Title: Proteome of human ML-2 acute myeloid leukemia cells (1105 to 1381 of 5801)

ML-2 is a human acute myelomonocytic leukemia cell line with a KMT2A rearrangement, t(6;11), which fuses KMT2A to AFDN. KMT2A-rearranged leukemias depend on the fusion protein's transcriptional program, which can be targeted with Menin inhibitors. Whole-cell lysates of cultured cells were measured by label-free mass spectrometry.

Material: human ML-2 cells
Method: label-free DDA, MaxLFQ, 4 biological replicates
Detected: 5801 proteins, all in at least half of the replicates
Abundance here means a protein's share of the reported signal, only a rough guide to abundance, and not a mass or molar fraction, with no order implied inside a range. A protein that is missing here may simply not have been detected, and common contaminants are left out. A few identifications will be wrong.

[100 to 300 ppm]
ABCD3
ACACA
ACAT2
ACTL6A
ADAM10
ADI1
ADK
ADSL
ADSS2
AKAP17A
AKR1B1
AKR7A2
AP1M1
AP2B1
AP3D1
APAF1
AQR
ARF4
ARHGAP17
ARSB
ASCC3
ATP2B4
ATP5MG
ATP5MK
ATP6V0A2
BLMH
BLVRA
BRI3BP
BRIX1
BTK
CAPZA2
CARS1
CD63
CD68
CEBPZ
CHAMP1
CHMP4B
CLEC11A
CMPK1
CNP
COPE
COPG2
COPS2
COPS4
CPNE3
CPT2
CTSB
CYP51A1
DAZAP1
DCTPP1
DDX19A
DECR1
DFFA
DGKZ
DHCR24
DNAJC3
DNAJC8
DRG1
DYNC1I2
DYNC1LI1
DYNLL1
EBNA1BP2
EBP
ECI1
EDF1
EFHD2
EHD1
EIF2A
EIF4A2
EIF4E
ELF1
ELOC
EMC1
EMD
ETF1
EWSR1
EXOC4
F13A1
FAF2
FAH
FAM107B
FKBP5
FLOT2
FTSJ3
GBF1
GEMIN5
GET3
GIGYF2
GIT2
GNAS
GNG5
GNL3
GOLGB1
GRAMD4
GSS
GTF2F2
GYS1
HARS1
HDAC2
HMGCS1
HOMER3
HPCAL1
HSD17B12
HSPA6
IDE
IDH3B
IGF2R
ILK
IMPA2
ITGA4
JPT1
KDM1A
KIFC1
KLC1
KPNA4
LACTB2
LIG1
LRRC40
LYAR
LYN
MAGOHB/MAGOH
MAT2B
MCMBP
MDC1
MESD
MMAB
MMS19
MRPS5
MTHFD1L
MYDGF
NCF1/NCF1B/NCF1C
NCKAP1L
NDRG1
NFKB1
NMT1
NOC4L
NPLOC4
NRDC
NUP153
NUP160
NUP54
NUP62
NUP85
OCIAD1
OSBPL8
OSTF1
P4HA1
PAFAH1B1
PAFAH1B3
PCNP
PDXDC1
PELP1
PGRMC1
PHF5A
PIK3R1
PIN1
PNPT1
POLDIP3
POLR1A
PPID
PPP1R27
PPP1R7
PPP2R2A
PPP3CA
PPP6R3
PRCP
PRMT5
PRPF4
PSMB1
PSMB8
PSMD14
PSMD4
PSMD8
PSMD9
PSME3
PTCD3
PTPRC
PUM3
RAB21
RAB3GAP1
RAB8A
RAD21
RAP1GDS1
RBM12
RBM3
RBM4
RCC1
RFC2
RFC3
RFC5
RNASE2
RNF20
RNF40
RPL22
RPL22L1
RPL29
RPL36AL
RPS10
RPS27L
RPS6KA1
RRBP1
RTN3
RUFY1
SAFB
SAR1A
SARS2
SATB1
SCAMP3
SDF2L1
SEC13
SEC23IP
SEC24C
SEPTIN6
SERPINB8
SF3A2
SF3B4
SFXN3
SH3BGRL3
SIN3A
SKIC8
SLK
SMARCA4
SMARCD2
SNRPB/SNRPN
SNRPB2
SNRPC
SNX1
SNX3
SORD
SPTLC1
SRI
SRP54
SRRM1
SRSF10
SRSF5
SSR1
STAG2
STK10
STK26
SUMO1
SURF4
TBC1D15
TBL1XR1
TBL3
TIAL1
TIMM50
TKFC
TMED2
TMEM33
TOMM34
TPM4
TRMT112
TRRAP
TST
TUBA1A
TUBG1/TUBG2
TXNDC12
TYMS
UAP1L1
UBE2K
UBQLN1
UBXN1
UBXN7
UFL1
UQCRB
USP10
USP24
USP39
USP9X
UTRN
VASP
WBP11
WDR12
WDR18
XRN2
ZFR
ZNF326